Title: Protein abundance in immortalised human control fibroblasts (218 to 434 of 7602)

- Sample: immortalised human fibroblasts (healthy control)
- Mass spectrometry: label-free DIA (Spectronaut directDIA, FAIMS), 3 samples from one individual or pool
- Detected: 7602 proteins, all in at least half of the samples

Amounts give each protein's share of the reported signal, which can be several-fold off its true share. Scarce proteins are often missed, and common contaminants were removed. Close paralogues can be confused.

{"rank": 218, "gene": "ATP1A1", "protein_id": "P05023", "amount (%)": 0.081}
{"rank": 219, "gene": "ARF1", "protein_id": "P84077", "amount (%)": 0.081}
{"rank": 220, "gene": "HADHA", "protein_id": "P40939", "amount (%)": 0.08}
{"rank": 221, "gene": "HNRNPD", "protein_id": "Q14103", "amount (%)": 0.08}
{"rank": 222, "gene": "COX4I1", "protein_id": "P13073", "amount (%)": 0.079}
{"rank": 223, "gene": "ANXA6", "protein_id": "P08133", "amount (%)": 0.079}
{"rank": 224, "gene": "KPNB1", "protein_id": "Q14974", "amount (%)": 0.078}
{"rank": 225, "gene": "B2M", "protein_id": "P61769", "amount (%)": 0.078}
{"rank": 226, "gene": "TFRC", "protein_id": "P02786", "amount (%)": 0.077}
{"rank": 227, "gene": "RPL9", "protein_id": "P32969", "amount (%)": 0.077}
{"rank": 228, "gene": "SURF4", "protein_id": "O15260", "amount (%)": 0.077}
{"rank": 229, "gene": "RPL3", "protein_id": "P39023", "amount (%)": 0.075}
{"rank": 230, "gene": "MYO1C", "protein_id": "O00159", "amount (%)": 0.075}
{"rank": 231, "gene": "HNRNPAB", "protein_id": "Q99729", "amount (%)": 0.075}
{"rank": 232, "gene": "RPL17", "protein_id": "P18621", "amount (%)": 0.075}
{"rank": 233, "gene": "XRCC6", "protein_id": "P12956", "amount (%)": 0.075}
{"rank": 234, "gene": "HNRNPH3", "protein_id": "P31942", "amount (%)": 0.074}
{"rank": 235, "gene": "ANXA1", "protein_id": "P04083", "amount (%)": 0.074}
{"rank": 236, "gene": "NME2", "protein_id": "P22392", "amount (%)": 0.074}
{"rank": 237, "gene": "CD44", "protein_id": "P16070", "amount (%)": 0.074}
{"rank": 238, "gene": "RPL23A", "protein_id": "P62750", "amount (%)": 0.073}
{"rank": 239, "gene": "RPL5", "protein_id": "P46777", "amount (%)": 0.073}
{"rank": 240, "gene": "RPL31", "protein_id": "P62899", "amount (%)": 0.072}
{"rank": 241, "gene": "RCN3", "protein_id": "Q96D15", "amount (%)": 0.071}
{"rank": 242, "gene": "TMED10", "protein_id": "P49755", "amount (%)": 0.071}
{"rank": 243, "gene": "PCNA", "protein_id": "P12004", "amount (%)": 0.07}
{"rank": 244, "gene": "RRBP1", "protein_id": "Q9P2E9", "amount (%)": 0.07}
{"rank": 245, "gene": "SNRNP70", "protein_id": "P08621", "amount (%)": 0.07}
{"rank": 246, "gene": "ENO1", "protein_id": "P06733", "amount (%)": 0.07}
{"rank": 247, "gene": "APMAP", "protein_id": "Q9HDC9", "amount (%)": 0.07}
{"rank": 248, "gene": "CCT7", "protein_id": "Q99832", "amount (%)": 0.069}
{"rank": 249, "gene": "SND1", "protein_id": "Q7KZF4", "amount (%)": 0.069}
{"rank": 250, "gene": "ARPC4", "protein_id": "P59998", "amount (%)": 0.068}
{"rank": 251, "gene": "BSG", "protein_id": "P35613", "amount (%)": 0.068}
{"rank": 252, "gene": "RPL35A", "protein_id": "P18077", "amount (%)": 0.068}
{"rank": 253, "gene": "SET", "protein_id": "Q01105", "amount (%)": 0.068}
{"rank": 254, "gene": "PGRMC1", "protein_id": "O00264", "amount (%)": 0.068}
{"rank": 255, "gene": "S100A10", "protein_id": "P60903", "amount (%)": 0.068}
{"rank": 256, "gene": "RAC1", "protein_id": "P63000", "amount (%)": 0.068}
{"rank": 257, "gene": "CCT4", "protein_id": "P50991", "amount (%)": 0.068}
{"rank": 258, "gene": "DHCR24", "protein_id": "Q15392", "amount (%)": 0.067}
{"rank": 259, "gene": "EIF4A3", "protein_id": "P38919", "amount (%)": 0.066}
{"rank": 260, "gene": "RHOA", "protein_id": "P61586", "amount (%)": 0.066}
{"rank": 261, "gene": "FKBP10", "protein_id": "Q96AY3", "amount (%)": 0.066}
{"rank": 262, "gene": "RPL26", "protein_id": "P61254", "amount (%)": 0.066}
{"rank": 263, "gene": "ATP5F1C", "protein_id": "P36542", "amount (%)": 0.066}
{"rank": 264, "gene": "YWHAQ", "protein_id": "P27348", "amount (%)": 0.065}
{"rank": 265, "gene": "PDLIM1", "protein_id": "O00151", "amount (%)": 0.065}
{"rank": 266, "gene": "THY1", "protein_id": "P04216", "amount (%)": 0.065}
{"rank": 267, "gene": "ILF3", "protein_id": "Q12906", "amount (%)": 0.065}
{"rank": 268, "gene": "ARF4", "protein_id": "P18085", "amount (%)": 0.064}
{"rank": 269, "gene": "ATAD3B", "protein_id": "Q5T9A4", "amount (%)": 0.064}
{"rank": 270, "gene": "SPTBN1", "protein_id": "Q01082", "amount (%)": 0.064}
{"rank": 271, "gene": "GLS", "protein_id": "O94925", "amount (%)": 0.064}
{"rank": 272, "gene": "PCBP1", "protein_id": "Q15365", "amount (%)": 0.063}
{"rank": 273, "gene": "TAGLN", "protein_id": "Q01995", "amount (%)": 0.063}
{"rank": 274, "gene": "EEF1B2", "protein_id": "P24534", "amount (%)": 0.063}
{"rank": 275, "gene": "KHDRBS1", "protein_id": "Q07666", "amount (%)": 0.063}
{"rank": 276, "gene": "ALYREF", "protein_id": "Q86V81", "amount (%)": 0.063}
{"rank": 277, "gene": "FUBP1", "protein_id": "Q96AE4", "amount (%)": 0.062}
{"rank": 278, "gene": "ATP5PO", "protein_id": "P48047", "amount (%)": 0.062}
{"rank": 279, "gene": "BANF1", "protein_id": "O75531", "amount (%)": 0.062}
{"rank": 280, "gene": "RPL18", "protein_id": "Q07020", "amount (%)": 0.062}
{"rank": 281, "gene": "VCL", "protein_id": "P18206", "amount (%)": 0.062}
{"rank": 282, "gene": "TMEM109", "protein_id": "Q9BVC6", "amount (%)": 0.062}
{"rank": 283, "gene": "CD63", "protein_id": "P08962", "amount (%)": 0.062}
{"rank": 284, "gene": "G3BP1", "protein_id": "Q13283", "amount (%)": 0.061}
{"rank": 285, "gene": "CORO1C", "protein_id": "Q9ULV4", "amount (%)": 0.061}
{"rank": 286, "gene": "PLOD2", "protein_id": "O00469", "amount (%)": 0.061}
{"rank": 287, "gene": "CCT5", "protein_id": "P48643", "amount (%)": 0.061}
{"rank": 288, "gene": "PGK1", "protein_id": "P00558", "amount (%)": 0.061}
{"rank": 289, "gene": "GNAI2", "protein_id": "P04899", "amount (%)": 0.06}
{"rank": 290, "gene": "RPL28", "protein_id": "P46779", "amount (%)": 0.06}
{"rank": 291, "gene": "RCC1", "protein_id": "P18754", "amount (%)": 0.06}
{"rank": 292, "gene": "SEC61A1", "protein_id": "P61619", "amount (%)": 0.06}
{"rank": 293, "gene": "TAGLN2", "protein_id": "P37802", "amount (%)": 0.06}
{"rank": 294, "gene": "SRSF2", "protein_id": "Q01130", "amount (%)": 0.06}
{"rank": 295, "gene": "PRKDC", "protein_id": "P78527", "amount (%)": 0.06}
{"rank": 296, "gene": "ACAT1", "protein_id": "P24752", "amount (%)": 0.06}
{"rank": 297, "gene": "SLC1A5", "protein_id": "Q15758", "amount (%)": 0.06}
{"rank": 298, "gene": "ATP1B3", "protein_id": "P54709", "amount (%)": 0.059}
{"rank": 299, "gene": "CS", "protein_id": "O75390", "amount (%)": 0.059}
{"rank": 300, "gene": "WDR1", "protein_id": "O75083", "amount (%)": 0.058}
{"rank": 301, "gene": "DDX17", "protein_id": "Q92841", "amount (%)": 0.058}
{"rank": 302, "gene": "RPL18A", "protein_id": "Q02543", "amount (%)": 0.058}
{"rank": 303, "gene": "SRSF9", "protein_id": "Q13242", "amount (%)": 0.058}
{"rank": 304, "gene": "ATP5PD", "protein_id": "O75947", "amount (%)": 0.057}
{"rank": 305, "gene": "ACSL4", "protein_id": "O60488", "amount (%)": 0.057}
{"rank": 306, "gene": "STT3A", "protein_id": "P46977", "amount (%)": 0.057}
{"rank": 307, "gene": "IPO5", "protein_id": "O00410", "amount (%)": 0.057}
{"rank": 308, "gene": "CLIC1", "protein_id": "O00299", "amount (%)": 0.057}
{"rank": 309, "gene": "SRP9", "protein_id": "P49458", "amount (%)": 0.057}
{"rank": 310, "gene": "DLST", "protein_id": "P36957", "amount (%)": 0.057}
{"rank": 311, "gene": "RPL34", "protein_id": "P49207", "amount (%)": 0.057}
{"rank": 312, "gene": "ACTR3", "protein_id": "P61158", "amount (%)": 0.056}
{"rank": 313, "gene": "HADHB", "protein_id": "P55084", "amount (%)": 0.055}
{"rank": 314, "gene": "GLUD1", "protein_id": "P00367", "amount (%)": 0.055}
{"rank": 315, "gene": "CALM1/CALM2/CALM3", "protein_id": "P0DP23", "amount (%)": 0.055}
{"rank": 316, "gene": "TUBB6", "protein_id": "Q9BUF5", "amount (%)": 0.055}
{"rank": 317, "gene": "PA2G4", "protein_id": "Q9UQ80", "amount (%)": 0.055}
{"rank": 318, "gene": "CCT6A", "protein_id": "P40227", "amount (%)": 0.055}
{"rank": 319, "gene": "TXN", "protein_id": "P10599", "amount (%)": 0.055}
{"rank": 320, "gene": "P4HA1", "protein_id": "P13674", "amount (%)": 0.054}
{"rank": 321, "gene": "HYOU1", "protein_id": "Q9Y4L1", "amount (%)": 0.054}
{"rank": 322, "gene": "FASN", "protein_id": "P49327", "amount (%)": 0.054}
{"rank": 323, "gene": "ELAVL1", "protein_id": "Q15717", "amount (%)": 0.054}
{"rank": 324, "gene": "STIP1", "protein_id": "P31948", "amount (%)": 0.054}
{"rank": 325, "gene": "SPTAN1", "protein_id": "Q13813", "amount (%)": 0.054}
{"rank": 326, "gene": "CAP1", "protein_id": "Q01518", "amount (%)": 0.054}
{"rank": 327, "gene": "AP2B1", "protein_id": "P63010", "amount (%)": 0.054}
{"rank": 328, "gene": "SF3B1", "protein_id": "O75533", "amount (%)": 0.053}
{"rank": 329, "gene": "PSAP", "protein_id": "P07602", "amount (%)": 0.053}
{"rank": 330, "gene": "IQGAP1", "protein_id": "P46940", "amount (%)": 0.053}
{"rank": 331, "gene": "PRDX5", "protein_id": "P30044", "amount (%)": 0.053}
{"rank": 332, "gene": "RNPS1", "protein_id": "Q15287", "amount (%)": 0.052}
{"rank": 333, "gene": "SSR1", "protein_id": "P43307", "amount (%)": 0.052}
{"rank": 334, "gene": "RPS28", "protein_id": "P62857", "amount (%)": 0.052}
{"rank": 335, "gene": "RAB43", "protein_id": "Q86YS6", "amount (%)": 0.052}
{"rank": 336, "gene": "PRDX4", "protein_id": "Q13162", "amount (%)": 0.052}
{"rank": 337, "gene": "LAMP2", "protein_id": "P13473", "amount (%)": 0.052}
{"rank": 338, "gene": "DBN1", "protein_id": "Q16643", "amount (%)": 0.051}
{"rank": 339, "gene": "RPL21", "protein_id": "P46778", "amount (%)": 0.051}
{"rank": 340, "gene": "TOP2A", "protein_id": "P11388", "amount (%)": 0.051}
{"rank": 341, "gene": "OAT", "protein_id": "P04181", "amount (%)": 0.05}
{"rank": 342, "gene": "TKT", "protein_id": "P29401", "amount (%)": 0.05}
{"rank": 343, "gene": "HEXB", "protein_id": "P07686", "amount (%)": 0.05}
{"rank": 344, "gene": "SAFB2", "protein_id": "Q14151", "amount (%)": 0.05}
{"rank": 345, "gene": "HNRNPUL2", "protein_id": "Q1KMD3", "amount (%)": 0.049}
{"rank": 346, "gene": "MATR3", "protein_id": "P43243", "amount (%)": 0.049}
{"rank": 347, "gene": "SSBP1", "protein_id": "Q04837", "amount (%)": 0.049}
{"rank": 348, "gene": "LIMA1", "protein_id": "Q9UHB6", "amount (%)": 0.049}
{"rank": 349, "gene": "PSMA7", "protein_id": "O14818", "amount (%)": 0.049}
{"rank": 350, "gene": "CAPZB", "protein_id": "P47756", "amount (%)": 0.049}
{"rank": 351, "gene": "H2AC21", "protein_id": "Q8IUE6", "amount (%)": 0.049}
{"rank": 352, "gene": "TLN1", "protein_id": "Q9Y490", "amount (%)": 0.048}
{"rank": 353, "gene": "CLTA", "protein_id": "P09496", "amount (%)": 0.048}
{"rank": 354, "gene": "HNRNPA0", "protein_id": "Q13151", "amount (%)": 0.048}
{"rank": 355, "gene": "IMMT", "protein_id": "Q16891", "amount (%)": 0.048}
{"rank": 356, "gene": "ATP2A2", "protein_id": "P16615", "amount (%)": 0.048}
{"rank": 357, "gene": "COL1A2", "protein_id": "P08123", "amount (%)": 0.048}
{"rank": 358, "gene": "SLC25A24", "protein_id": "Q6NUK1", "amount (%)": 0.048}
{"rank": 359, "gene": "PGRMC2", "protein_id": "O15173", "amount (%)": 0.048}
{"rank": 360, "gene": "HNRNPF", "protein_id": "P52597", "amount (%)": 0.048}
{"rank": 361, "gene": "ATP5PB", "protein_id": "P24539", "amount (%)": 0.047}
{"rank": 362, "gene": "RAB18", "protein_id": "Q9NP72", "amount (%)": 0.047}
{"rank": 363, "gene": "YBX1", "protein_id": "P67809", "amount (%)": 0.047}
{"rank": 364, "gene": "HK1", "protein_id": "P19367", "amount (%)": 0.047}
{"rank": 365, "gene": "NQO1", "protein_id": "P15559", "amount (%)": 0.047}
{"rank": 366, "gene": "BCAP31", "protein_id": "P51572", "amount (%)": 0.047}
{"rank": 367, "gene": "GNB1", "protein_id": "P62873", "amount (%)": 0.047}
{"rank": 368, "gene": "UQCRC1", "protein_id": "P31930", "amount (%)": 0.047}
{"rank": 369, "gene": "RAB1B", "protein_id": "Q9H0U4", "amount (%)": 0.047}
{"rank": 370, "gene": "SEPTIN7", "protein_id": "Q16181", "amount (%)": 0.047}
{"rank": 371, "gene": "SPCS2", "protein_id": "Q15005", "amount (%)": 0.047}
{"rank": 372, "gene": "SEC11A", "protein_id": "P67812", "amount (%)": 0.047}
{"rank": 373, "gene": "EHD2", "protein_id": "Q9NZN4", "amount (%)": 0.046}
{"rank": 374, "gene": "HDAC1", "protein_id": "Q13547", "amount (%)": 0.046}
{"rank": 375, "gene": "RBM8A", "protein_id": "Q9Y5S9", "amount (%)": 0.046}
{"rank": 376, "gene": "RALY", "protein_id": "Q9UKM9", "amount (%)": 0.046}
{"rank": 377, "gene": "COLGALT1", "protein_id": "Q8NBJ5", "amount (%)": 0.046}
{"rank": 378, "gene": "ACTR2", "protein_id": "P61160", "amount (%)": 0.045}
{"rank": 379, "gene": "HP1BP3", "protein_id": "Q5SSJ5", "amount (%)": 0.045}
{"rank": 380, "gene": "PGAM1", "protein_id": "P18669", "amount (%)": 0.045}
{"rank": 381, "gene": "VAPA", "protein_id": "Q9P0L0", "amount (%)": 0.045}
{"rank": 382, "gene": "BAZ1B", "protein_id": "Q9UIG0", "amount (%)": 0.045}
{"rank": 383, "gene": "MGST1", "protein_id": "P10620", "amount (%)": 0.045}
{"rank": 384, "gene": "FH", "protein_id": "P07954", "amount (%)": 0.045}
{"rank": 385, "gene": "COL6A2", "protein_id": "P12110", "amount (%)": 0.045}
{"rank": 386, "gene": "TPT1", "protein_id": "P13693", "amount (%)": 0.045}
{"rank": 387, "gene": "PRMT1", "protein_id": "Q99873", "amount (%)": 0.044}
{"rank": 388, "gene": "TRIM28", "protein_id": "Q13263", "amount (%)": 0.044}
{"rank": 389, "gene": "LMAN2", "protein_id": "Q12907", "amount (%)": 0.044}
{"rank": 390, "gene": "RUVBL2", "protein_id": "Q9Y230", "amount (%)": 0.044}
{"rank": 391, "gene": "RRAS2", "protein_id": "P62070", "amount (%)": 0.044}
{"rank": 392, "gene": "COL6A3", "protein_id": "P12111", "amount (%)": 0.044}
{"rank": 393, "gene": "MME", "protein_id": "P08473", "amount (%)": 0.044}
{"rank": 394, "gene": "FLNB", "protein_id": "O75369", "amount (%)": 0.044}
{"rank": 395, "gene": "SEC22B", "protein_id": "O75396", "amount (%)": 0.044}
{"rank": 396, "gene": "IMPDH2", "protein_id": "P12268", "amount (%)": 0.044}
{"rank": 397, "gene": "ETFA", "protein_id": "P13804", "amount (%)": 0.043}
{"rank": 398, "gene": "EZR", "protein_id": "P15311", "amount (%)": 0.043}
{"rank": 399, "gene": "CD59", "protein_id": "P13987", "amount (%)": 0.043}
{"rank": 400, "gene": "ALDH18A1", "protein_id": "P54886", "amount (%)": 0.043}
{"rank": 401, "gene": "RALA", "protein_id": "P11233", "amount (%)": 0.043}
{"rank": 402, "gene": "ASPH", "protein_id": "Q12797", "amount (%)": 0.043}
{"rank": 403, "gene": "UQCRFS1", "protein_id": "P47985", "amount (%)": 0.043}
{"rank": 404, "gene": "STOML2", "protein_id": "Q9UJZ1", "amount (%)": 0.043}
{"rank": 405, "gene": "ITGA5", "protein_id": "P08648", "amount (%)": 0.042}
{"rank": 406, "gene": "CRTAP", "protein_id": "O75718", "amount (%)": 0.042}
{"rank": 407, "gene": "RPS7", "protein_id": "P62081", "amount (%)": 0.042}
{"rank": 408, "gene": "PSME1", "protein_id": "Q06323", "amount (%)": 0.042}
{"rank": 409, "gene": "EFTUD2", "protein_id": "Q15029", "amount (%)": 0.042}
{"rank": 410, "gene": "EIF2S1", "protein_id": "P05198", "amount (%)": 0.042}
{"rank": 411, "gene": "COL6A1", "protein_id": "P12109", "amount (%)": 0.042}
{"rank": 412, "gene": "AP2A1", "protein_id": "O95782", "amount (%)": 0.042}
{"rank": 413, "gene": "MESD", "protein_id": "Q14696", "amount (%)": 0.042}
{"rank": 414, "gene": "TMX1", "protein_id": "Q9H3N1", "amount (%)": 0.042}
{"rank": 415, "gene": "COX6C", "protein_id": "P09669", "amount (%)": 0.041}
{"rank": 416, "gene": "MYOF", "protein_id": "Q9NZM1", "amount (%)": 0.041}
{"rank": 417, "gene": "LRPPRC", "protein_id": "P42704", "amount (%)": 0.041}
{"rank": 418, "gene": "SUB1", "protein_id": "P53999", "amount (%)": 0.041}
{"rank": 419, "gene": "DHX15", "protein_id": "O43143", "amount (%)": 0.041}
{"rank": 420, "gene": "NSF", "protein_id": "P46459", "amount (%)": 0.041}
{"rank": 421, "gene": "U2AF1", "protein_id": "Q01081", "amount (%)": 0.041}
{"rank": 422, "gene": "LMAN1", "protein_id": "P49257", "amount (%)": 0.041}
{"rank": 423, "gene": "RPL36AL", "protein_id": "Q969Q0", "amount (%)": 0.041}
{"rank": 424, "gene": "ATL3", "protein_id": "Q6DD88", "amount (%)": 0.041}
{"rank": 425, "gene": "SNRPA", "protein_id": "P09012", "amount (%)": 0.041}
{"rank": 426, "gene": "TOP1", "protein_id": "P11387", "amount (%)": 0.041}
{"rank": 427, "gene": "MIF", "protein_id": "P14174", "amount (%)": 0.041}
{"rank": 428, "gene": "PARP1", "protein_id": "P09874", "amount (%)": 0.04}
{"rank": 429, "gene": "SLC3A2", "protein_id": "P08195", "amount (%)": 0.04}
{"rank": 430, "gene": "NACA", "protein_id": "E9PAV3", "amount (%)": 0.04}
{"rank": 431, "gene": "COX7A2", "protein_id": "P14406", "amount (%)": 0.04}
{"rank": 432, "gene": "SRPRB", "protein_id": "Q9Y5M8", "amount (%)": 0.04}
{"rank": 433, "gene": "ACTBL2", "protein_id": "Q562R1", "amount (%)": 0.04}
{"rank": 434, "gene": "ACADVL", "protein_id": "P49748", "amount (%)": 0.04}